Title: Plasmodium falciparum PF3D7_1329000, DNA-directed RNA polymerase subunit

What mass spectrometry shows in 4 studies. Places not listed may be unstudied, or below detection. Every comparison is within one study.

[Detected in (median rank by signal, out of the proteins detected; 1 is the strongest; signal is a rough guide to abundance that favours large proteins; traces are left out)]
- gametocytes | no. 670 of 4300 (1 study)
- asexual blood stage (Plasmodium falciparum with Homo sapiens) | no. 1500 of 5900 (1 study)
- cultured cells (Plasmodium falciparum with Homo sapiens) | no. 1400 of 2500 (1 study)
- cultured cells | no. 2100 of 3800 (2 studies, 1800 to 2400)

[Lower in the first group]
- GID2 knockout vs wild type [Plasmodium falciparum parasites in cultured human red blood cells, whole cell lysate]: 1.5-fold (n=5)